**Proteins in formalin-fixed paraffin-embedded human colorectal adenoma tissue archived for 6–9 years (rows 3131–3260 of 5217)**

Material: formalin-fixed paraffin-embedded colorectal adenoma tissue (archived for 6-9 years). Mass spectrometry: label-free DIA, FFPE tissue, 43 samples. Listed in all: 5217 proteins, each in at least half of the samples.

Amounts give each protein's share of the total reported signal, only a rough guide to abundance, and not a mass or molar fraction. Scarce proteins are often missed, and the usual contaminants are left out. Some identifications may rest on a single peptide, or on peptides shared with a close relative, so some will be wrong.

{"rank": 3131, "symbol": "DHX16", "protein_id": "O60231", "protein": "Pre-mRNA-splicing factor ATP-dependent RNA helicase DHX16", "share (ppm)": 23, "detected_in": "43/43"}
{"rank": 3132, "symbol": "PRPSAP1", "protein_id": "Q14558", "protein": "Phosphoribosyl pyrophosphate synthase-associated protein 1", "share (ppm)": 23, "detected_in": "43/43"}
{"rank": 3133, "symbol": "CHMP6", "protein_id": "Q96FZ7", "protein": "Charged multivesicular body protein 6", "share (ppm)": 23, "detected_in": "43/43"}
{"rank": 3134, "symbol": "SH3KBP1", "protein_id": "Q96B97", "protein": "SH3 domain-containing kinase-binding protein 1", "share (ppm)": 23, "detected_in": "43/43"}
{"rank": 3135, "symbol": "STAT2", "protein_id": "P52630", "protein": "Signal transducer and activator of transcription 2", "share (ppm)": 23, "detected_in": "40/43"}
{"rank": 3136, "symbol": "RUFY1", "protein_id": "Q96T51", "protein": "RUN and FYVE domain-containing protein 1", "share (ppm)": 23, "detected_in": "43/43"}
{"rank": 3137, "symbol": "RMDN1", "protein_id": "Q96DB5", "protein": "Regulator of microtubule dynamics protein 1", "share (ppm)": 23, "detected_in": "43/43"}
{"rank": 3138, "symbol": "NSA2", "protein_id": "O95478", "protein": "Ribosome biogenesis protein NSA2 homolog", "share (ppm)": 23, "detected_in": "35/43"}
{"rank": 3139, "symbol": "NUP50", "protein_id": "Q9UKX7", "protein": "Nuclear pore complex protein Nup50", "share (ppm)": 23, "detected_in": "43/43"}
{"rank": 3140, "symbol": "NEMF", "protein_id": "O60524", "protein": "Ribosome quality control complex subunit NEMF", "share (ppm)": 23, "detected_in": "43/43"}
{"rank": 3141, "symbol": "HMOX2", "protein_id": "P30519", "protein": "Heme oxygenase 2", "share (ppm)": 23, "detected_in": "43/43"}
{"rank": 3142, "symbol": "GTPBP4", "protein_id": "Q9BZE4", "protein": "GTP-binding protein 4", "share (ppm)": 23, "detected_in": "43/43"}
{"rank": 3143, "symbol": "FOXRED1", "protein_id": "Q96CU9", "protein": "FAD-dependent oxidoreductase domain-containing protein 1", "share (ppm)": 23, "detected_in": "42/43"}
{"rank": 3144, "symbol": "CCDC90B", "protein_id": "Q9GZT6", "protein": "Coiled-coil domain-containing protein 90B, mitochondrial", "share (ppm)": 23, "detected_in": "34/43"}
{"rank": 3145, "symbol": "THBS1", "protein_id": "P07996", "protein": "Thrombospondin-1", "share (ppm)": 23, "detected_in": "38/43"}
{"rank": 3146, "symbol": "NOX1", "protein_id": "Q9Y5S8", "protein": "NADPH oxidase 1", "share (ppm)": 23, "detected_in": "40/43"}
{"rank": 3147, "symbol": "MFN2", "protein_id": "O95140", "protein": "Mitofusin-2", "share (ppm)": 23, "detected_in": "42/43"}
{"rank": 3148, "symbol": "SNX27", "protein_id": "Q96L92", "protein": "Sorting nexin-27", "share (ppm)": 23, "detected_in": "43/43"}
{"rank": 3149, "symbol": "ASF1A", "protein_id": "Q9Y294", "protein": "Histone chaperone ASF1A", "share (ppm)": 23, "detected_in": "43/43"}
{"rank": 3150, "symbol": "PPM1H", "protein_id": "Q9ULR3", "protein": "Protein phosphatase 1H", "share (ppm)": 23, "detected_in": "40/43"}
{"rank": 3151, "symbol": "DDX28", "protein_id": "Q9NUL7", "protein": "Probable ATP-dependent RNA helicase DDX28", "share (ppm)": 23, "detected_in": "42/43"}
{"rank": 3152, "symbol": "PPAT", "protein_id": "Q06203", "protein": "Amidophosphoribosyltransferase", "share (ppm)": 23, "detected_in": "40/43"}
{"rank": 3153, "symbol": "UBE4A", "protein_id": "Q14139", "protein": "Ubiquitin conjugation factor E4 A", "share (ppm)": 23, "detected_in": "43/43"}
{"rank": 3154, "symbol": "GOLGA7", "protein_id": "Q7Z5G4", "protein": "Golgin subfamily A member 7", "share (ppm)": 23, "detected_in": "40/43"}
{"rank": 3155, "symbol": "EIF3M", "protein_id": "Q7L2H7", "protein": "Eukaryotic translation initiation factor 3 subunit M", "share (ppm)": 23, "detected_in": "43/43"}
{"rank": 3156, "symbol": "ATAD1", "protein_id": "Q8NBU5", "protein": "Outer mitochondrial transmembrane helix translocase", "share (ppm)": 23, "detected_in": "43/43"}
{"rank": 3157, "symbol": "TBCC", "protein_id": "Q15814", "protein": "Tubulin-specific chaperone C", "share (ppm)": 23, "detected_in": "28/43"}
{"rank": 3158, "symbol": "PARP9", "protein_id": "Q8IXQ6", "protein": "Protein mono-ADP-ribosyltransferase PARP9", "share (ppm)": 23, "detected_in": "38/43"}
{"rank": 3159, "symbol": "DHRS11", "protein_id": "Q6UWP2", "protein": "Dehydrogenase/reductase SDR family member 11", "share (ppm)": 23, "detected_in": "42/43"}
{"rank": 3160, "symbol": "TNS3", "protein_id": "Q68CZ2", "protein": "Tensin-3", "share (ppm)": 23, "detected_in": "43/43"}
{"rank": 3161, "symbol": "PTGR2", "protein_id": "Q8N8N7", "protein": "Prostaglandin reductase 2", "share (ppm)": 23, "detected_in": "40/43"}
{"rank": 3162, "symbol": "DAG1", "protein_id": "Q14118", "protein": "Dystroglycan 1", "share (ppm)": 23, "detected_in": "43/43"}
{"rank": 3163, "symbol": "MRPL15", "protein_id": "Q9P015", "protein": "Large ribosomal subunit protein uL15m", "share (ppm)": 23, "detected_in": "40/43"}
{"rank": 3164, "symbol": "CYBRD1", "protein_id": "Q53TN4", "protein": "Plasma membrane ascorbate-dependent reductase CYBRD1", "share (ppm)": 23, "detected_in": "43/43"}
{"rank": 3165, "symbol": "RRP1", "protein_id": "P56182", "protein": "Ribosomal RNA processing protein 1 homolog A", "share (ppm)": 23, "detected_in": "43/43"}
{"rank": 3166, "symbol": "MRM3", "protein_id": "Q9HC36", "protein": "rRNA methyltransferase 3, mitochondrial", "share (ppm)": 23, "detected_in": "42/43"}
{"rank": 3167, "symbol": "AMPD2", "protein_id": "Q01433", "protein": "AMP deaminase 2", "share (ppm)": 23, "detected_in": "43/43"}
{"rank": 3168, "symbol": "ADIRF", "protein_id": "Q15847", "protein": "Adipogenesis regulatory factor", "share (ppm)": 23, "detected_in": "42/43"}
{"rank": 3169, "symbol": "SKIC3", "protein_id": "Q6PGP7", "protein": "Superkiller complex protein 3", "share (ppm)": 23, "detected_in": "43/43"}
{"rank": 3170, "symbol": "FN3KRP", "protein_id": "Q9HA64", "protein": "Ketosamine-3-kinase", "share (ppm)": 23, "detected_in": "43/43"}
{"rank": 3171, "symbol": "MLYCD", "protein_id": "O95822", "protein": "Malonyl-CoA decarboxylase, mitochondrial", "share (ppm)": 23, "detected_in": "43/43"}
{"rank": 3172, "symbol": "FXR1", "protein_id": "P51114", "protein": "RNA-binding protein FXR1", "share (ppm)": 23, "detected_in": "43/43"}
{"rank": 3173, "symbol": "ACOT8", "protein_id": "O14734", "protein": "Acyl-coenzyme A thioesterase 8", "share (ppm)": 23, "detected_in": "35/43"}
{"rank": 3174, "symbol": "MFF", "protein_id": "Q9GZY8", "protein": "Mitochondrial fission factor", "share (ppm)": 23, "detected_in": "43/43"}
{"rank": 3175, "symbol": "MRPL28", "protein_id": "Q13084", "protein": "Large ribosomal subunit protein bL28m", "share (ppm)": 23, "detected_in": "35/43"}
{"rank": 3176, "symbol": "NUBP2", "protein_id": "Q9Y5Y2", "protein": "Cytosolic Fe-S cluster assembly factor NUBP2", "share (ppm)": 23, "detected_in": "42/43"}
{"rank": 3177, "symbol": "STK38", "protein_id": "Q15208", "protein": "Serine/threonine-protein kinase 38", "share (ppm)": 23, "detected_in": "30/43"}
{"rank": 3178, "symbol": "UTP4", "protein_id": "Q969X6", "protein": "U3 small nucleolar RNA-associated protein 4 homolog", "share (ppm)": 23, "detected_in": "32/43"}
{"rank": 3179, "symbol": "CUL5", "protein_id": "Q93034", "protein": "Cullin-5", "share (ppm)": 23, "detected_in": "42/43"}
{"rank": 3180, "symbol": "GPRC5A", "protein_id": "Q8NFJ5", "protein": "Retinoic acid-induced protein 3", "share (ppm)": 23, "detected_in": "37/43"}
{"rank": 3181, "symbol": "TOR1A", "protein_id": "O14656", "protein": "Torsin-1A", "share (ppm)": 23, "detected_in": "34/43"}
{"rank": 3182, "symbol": "RNF170", "protein_id": "Q96K19", "protein": "E3 ubiquitin-protein ligase RNF170", "share (ppm)": 23, "detected_in": "43/43"}
{"rank": 3183, "symbol": "GOSR2", "protein_id": "A0A1W2PPG1", "protein": "Golgi SNAP receptor complex member 2", "share (ppm)": 23, "detected_in": "39/43"}
{"rank": 3184, "symbol": "APOL1", "protein_id": "O14791", "protein": "Apolipoprotein L1", "share (ppm)": 23, "detected_in": "43/43"}
{"rank": 3185, "symbol": "LCMT1", "protein_id": "Q9UIC8", "protein": "Leucine carboxyl methyltransferase 1", "share (ppm)": 23, "detected_in": "43/43"}
{"rank": 3186, "symbol": "DTNBP1", "protein_id": "Q96EV8", "protein": "Dysbindin", "share (ppm)": 23, "detected_in": "42/43"}
{"rank": 3187, "symbol": "OXA1L", "protein_id": "Q15070", "protein": "Mitochondrial inner membrane protein OXA1L", "share (ppm)": 23, "detected_in": "41/43"}
{"rank": 3188, "symbol": "LAMA4", "protein_id": "Q16363", "protein": "Laminin subunit alpha-4", "share (ppm)": 23, "detected_in": "43/43"}
{"rank": 3189, "symbol": "GALC", "protein_id": "P54803", "protein": "Galactocerebrosidase", "share (ppm)": 23, "detected_in": "36/43"}
{"rank": 3190, "symbol": "ILKAP", "protein_id": "Q9H0C8", "protein": "Integrin-linked kinase-associated serine/threonine phosphatase 2C", "share (ppm)": 23, "detected_in": "43/43"}
{"rank": 3191, "symbol": "SF3B5", "protein_id": "Q9BWJ5", "protein": "Splicing factor 3B subunit 5", "share (ppm)": 23, "detected_in": "43/43"}
{"rank": 3192, "symbol": "MOCS2", "protein_id": "O96033", "protein": "Molybdopterin synthase sulfur carrier subunit", "share (ppm)": 23, "detected_in": "30/43"}
{"rank": 3193, "symbol": "WDR36", "protein_id": "Q8NI36", "protein": "WD repeat-containing protein 36", "share (ppm)": 22, "detected_in": "43/43"}
{"rank": 3194, "symbol": "VPS13C", "protein_id": "Q709C8", "protein": "Intermembrane lipid transfer protein VPS13C", "share (ppm)": 22, "detected_in": "43/43"}
{"rank": 3195, "symbol": "HEXIM1", "protein_id": "O94992", "protein": "Protein HEXIM1", "share (ppm)": 22, "detected_in": "43/43"}
{"rank": 3196, "symbol": "PTPMT1", "protein_id": "Q8WUK0", "protein": "Phosphatidylglycerophosphatase and protein-tyrosine phosphatase 1", "share (ppm)": 22, "detected_in": "41/43"}
{"rank": 3197, "symbol": "FAM136A", "protein_id": "Q96C01", "protein": "Protein FAM136A", "share (ppm)": 22, "detected_in": "43/43"}
{"rank": 3198, "symbol": "STRBP", "protein_id": "Q96SI9", "protein": "Spermatid perinuclear RNA-binding protein", "share (ppm)": 22, "detected_in": "43/43"}
{"rank": 3199, "symbol": "ME3", "protein_id": "Q16798", "protein": "NADP-dependent malic enzyme, mitochondrial", "share (ppm)": 22, "detected_in": "40/43"}
{"rank": 3200, "symbol": "CUX1", "protein_id": "Q13948", "protein": "Protein CASP", "share (ppm)": 22, "detected_in": "43/43"}
{"rank": 3201, "symbol": "POLD2", "protein_id": "P49005", "protein": "DNA polymerase delta subunit 2", "share (ppm)": 22, "detected_in": "43/43"}
{"rank": 3202, "symbol": "ARFGEF1", "protein_id": "Q9Y6D6", "protein": "Brefeldin A-inhibited guanine nucleotide-exchange protein 1", "share (ppm)": 22, "detected_in": "43/43"}
{"rank": 3203, "symbol": "NNMT", "protein_id": "P40261", "protein": "Nicotinamide N-methyltransferase", "share (ppm)": 22, "detected_in": "34/43"}
{"rank": 3204, "symbol": "CCDC86", "protein_id": "Q9H6F5", "protein": "Coiled-coil domain-containing protein 86", "share (ppm)": 22, "detected_in": "43/43"}
{"rank": 3205, "symbol": "FOXK1", "protein_id": "P85037", "protein": "Forkhead box protein K1", "share (ppm)": 22, "detected_in": "43/43"}
{"rank": 3206, "symbol": "AVL9", "protein_id": "Q8NBF6", "protein": "Late secretory pathway protein AVL9 homolog", "share (ppm)": 22, "detected_in": "43/43"}
{"rank": 3207, "symbol": "ALG9", "protein_id": "Q9H6U8", "protein": "Alpha-1,2-mannosyltransferase ALG9", "share (ppm)": 22, "detected_in": "38/43"}
{"rank": 3208, "symbol": "METAP1", "protein_id": "P53582", "protein": "Methionine aminopeptidase 1", "share (ppm)": 22, "detected_in": "43/43"}
{"rank": 3209, "symbol": "KAT8", "protein_id": "Q9H7Z6", "protein": "Histone acetyltransferase KAT8", "share (ppm)": 22, "detected_in": "33/43"}
{"rank": 3210, "symbol": "CFAP20", "protein_id": "Q9Y6A4", "protein": "Cilia- and flagella-associated protein 20", "share (ppm)": 22, "detected_in": "43/43"}
{"rank": 3211, "symbol": "TOR2A", "protein_id": "Q5JU69", "protein": "Torsin-2A", "share (ppm)": 22, "detected_in": "37/43"}
{"rank": 3212, "symbol": "SMAP", "protein_id": "O00193", "protein": "Small acidic protein", "share (ppm)": 22, "detected_in": "37/43"}
{"rank": 3213, "symbol": "ELAC2", "protein_id": "Q9BQ52", "protein": "Zinc phosphodiesterase ELAC protein 2", "share (ppm)": 22, "detected_in": "43/43"}
{"rank": 3214, "symbol": "ADNP", "protein_id": "Q9H2P0", "protein": "Activity-dependent neuroprotector homeobox protein", "share (ppm)": 22, "detected_in": "43/43"}
{"rank": 3215, "symbol": "CYP51A1", "protein_id": "Q16850", "protein": "Lanosterol 14-alpha demethylase", "share (ppm)": 22, "detected_in": "43/43"}
{"rank": 3216, "symbol": "MPZL1", "protein_id": "O95297", "protein": "Myelin protein zero-like protein 1", "share (ppm)": 22, "detected_in": "43/43"}
{"rank": 3217, "symbol": "PC", "protein_id": "P11498", "protein": "Pyruvate carboxylase, mitochondrial", "share (ppm)": 22, "detected_in": "40/43"}
{"rank": 3218, "symbol": "VAC14", "protein_id": "Q08AM6", "protein": "Protein VAC14 homolog", "share (ppm)": 22, "detected_in": "42/43"}
{"rank": 3219, "symbol": "TSNAX", "protein_id": "Q99598", "protein": "Translin-associated protein X", "share (ppm)": 22, "detected_in": "43/43"}
{"rank": 3220, "symbol": "SCYL1", "protein_id": "Q96KG9", "protein": "N-terminal kinase-like protein", "share (ppm)": 22, "detected_in": "42/43"}
{"rank": 3221, "symbol": "GALNT3", "protein_id": "Q14435", "protein": "Polypeptide N-acetylgalactosaminyltransferase 3", "share (ppm)": 22, "detected_in": "42/43"}
{"rank": 3222, "symbol": "BCKDK", "protein_id": "O14874", "protein": "Branched-chain alpha-ketoacid dehydrogenase kinase", "share (ppm)": 22, "detected_in": "43/43"}
{"rank": 3223, "symbol": "SLC27A3", "protein_id": "Q5K4L6", "protein": "Long-chain fatty acid transport protein 3", "share (ppm)": 22, "detected_in": "41/43"}
{"rank": 3224, "symbol": "COG6", "protein_id": "Q9Y2V7", "protein": "Conserved oligomeric Golgi complex subunit 6", "share (ppm)": 22, "detected_in": "43/43"}
{"rank": 3225, "symbol": "GSK3A", "protein_id": "P49840", "protein": "Glycogen synthase kinase-3 alpha", "share (ppm)": 22, "detected_in": "41/43"}
{"rank": 3226, "symbol": "CTSH", "protein_id": "P09668", "protein": "Pro-cathepsin H", "share (ppm)": 22, "detected_in": "38/43"}
{"rank": 3227, "symbol": "PKP4", "protein_id": "Q99569", "protein": "Plakophilin-4", "share (ppm)": 22, "detected_in": "43/43"}
{"rank": 3228, "symbol": "RPF2", "protein_id": "Q9H7B2", "protein": "Ribosome production factor 2 homolog", "share (ppm)": 22, "detected_in": "43/43"}
{"rank": 3229, "symbol": "VWA2", "protein_id": "Q5GFL6", "protein": "von Willebrand factor A domain-containing protein 2", "share (ppm)": 22, "detected_in": "33/43"}
{"rank": 3230, "symbol": "C9", "protein_id": "P02748", "protein": "Complement component C9", "share (ppm)": 22, "detected_in": "34/43"}
{"rank": 3231, "symbol": "ISY1", "protein_id": "Q9ULR0", "protein": "Pre-mRNA-splicing factor ISY1 homolog", "share (ppm)": 22, "detected_in": "43/43"}
{"rank": 3232, "symbol": "BRD4", "protein_id": "O60885", "protein": "Bromodomain-containing protein 4", "share (ppm)": 22, "detected_in": "43/43"}
{"rank": 3233, "symbol": "GLYR1", "protein_id": "Q49A26", "protein": "Cytokine-like nuclear factor N-PAC", "share (ppm)": 22, "detected_in": "43/43"}
{"rank": 3234, "symbol": "EXOSC9", "protein_id": "Q06265", "protein": "Exosome complex component RRP45", "share (ppm)": 22, "detected_in": "43/43"}
{"rank": 3235, "symbol": "CSNK1A1", "protein_id": "P48729", "protein": "Casein kinase I isoform alpha", "share (ppm)": 22, "detected_in": "43/43"}
{"rank": 3236, "symbol": "NDUFC2", "protein_id": "O95298", "protein": "NADH dehydrogenase [ubiquinone] 1 subunit C2", "share (ppm)": 22, "detected_in": "40/43"}
{"rank": 3237, "symbol": "SERPINF2", "protein_id": "P08697", "protein": "Alpha-2-antiplasmin", "share (ppm)": 22, "detected_in": "42/43"}
{"rank": 3238, "symbol": "GOSR1", "protein_id": "O95249", "protein": "Golgi SNAP receptor complex member 1", "share (ppm)": 22, "detected_in": "43/43"}
{"rank": 3239, "symbol": "SUGP2", "protein_id": "Q8IX01", "protein": "SURP and G-patch domain-containing protein 2", "share (ppm)": 22, "detected_in": "43/43"}
{"rank": 3240, "symbol": "TIGAR", "protein_id": "Q9NQ88", "protein": "Fructose-2,6-bisphosphatase TIGAR", "share (ppm)": 22, "detected_in": "43/43"}
{"rank": 3241, "symbol": "LIG3", "protein_id": "P49916", "protein": "DNA ligase 3", "share (ppm)": 22, "detected_in": "43/43"}
{"rank": 3242, "symbol": "POLR2B", "protein_id": "P30876", "protein": "DNA-directed RNA polymerase II subunit RPB2", "share (ppm)": 22, "detected_in": "43/43"}
{"rank": 3243, "symbol": "TMX3", "protein_id": "Q96JJ7", "protein": "Protein disulfide-isomerase TMX3", "share (ppm)": 22, "detected_in": "35/43"}
{"rank": 3244, "symbol": "RPS6KA5", "protein_id": "O75582", "protein": "Ribosomal protein S6 kinase alpha-5", "share (ppm)": 22, "detected_in": "43/43"}
{"rank": 3245, "symbol": "SIGMAR1", "protein_id": "Q99720", "protein": "Sigma non-opioid intracellular receptor 1", "share (ppm)": 22, "detected_in": "42/43"}
{"rank": 3246, "symbol": "BRK1", "protein_id": "Q8WUW1", "protein": "Protein BRICK1", "share (ppm)": 22, "detected_in": "43/43"}
{"rank": 3247, "symbol": "LYRM7", "protein_id": "Q5U5X0", "protein": "Complex III assembly factor LYRM7", "share (ppm)": 22, "detected_in": "43/43"}
{"rank": 3248, "symbol": "POLD1", "protein_id": "P28340", "protein": "DNA polymerase delta catalytic subunit", "share (ppm)": 22, "detected_in": "42/43"}
{"rank": 3249, "symbol": "CDCP1", "protein_id": "Q9H5V8", "protein": "CUB domain-containing protein 1", "share (ppm)": 22, "detected_in": "42/43"}
{"rank": 3250, "symbol": "ANKFY1", "protein_id": "Q9P2R3", "protein": "Rabankyrin-5", "share (ppm)": 22, "detected_in": "43/43"}
{"rank": 3251, "symbol": "PDPR", "protein_id": "Q8NCN5", "protein": "Pyruvate dehydrogenase phosphatase regulatory subunit, mitochondrial", "share (ppm)": 22, "detected_in": "43/43"}
{"rank": 3252, "symbol": "RFC4", "protein_id": "P35249", "protein": "Replication factor C subunit 4", "share (ppm)": 22, "detected_in": "43/43"}
{"rank": 3253, "symbol": "PRXL2A", "protein_id": "Q9BRX8", "protein": "Peroxiredoxin-like 2A", "share (ppm)": 22, "detected_in": "43/43"}
{"rank": 3254, "symbol": "TRAPPC5", "protein_id": "Q8IUR0", "protein": "Trafficking protein particle complex subunit 5", "share (ppm)": 22, "detected_in": "43/43"}
{"rank": 3255, "symbol": "CCDC51", "protein_id": "Q96ER9", "protein": "Mitochondrial potassium channel", "share (ppm)": 22, "detected_in": "42/43"}
{"rank": 3256, "symbol": "GGPS1", "protein_id": "O95749", "protein": "Geranylgeranyl pyrophosphate synthase", "share (ppm)": 22, "detected_in": "43/43"}
{"rank": 3257, "symbol": "POLDIP2", "protein_id": "Q9Y2S7", "protein": "Polymerase delta-interacting protein 2", "share (ppm)": 22, "detected_in": "43/43"}
{"rank": 3258, "symbol": "LARP7", "protein_id": "Q4G0J3", "protein": "La-related protein 7", "share (ppm)": 22, "detected_in": "43/43"}
{"rank": 3259, "symbol": "CPQ", "protein_id": "Q9Y646", "protein": "Carboxypeptidase Q", "share (ppm)": 22, "detected_in": "40/43"}
{"rank": 3260, "symbol": "GOLGA4", "protein_id": "Q13439", "protein": "Golgin subfamily A member 4", "share (ppm)": 22, "detected_in": "42/43"}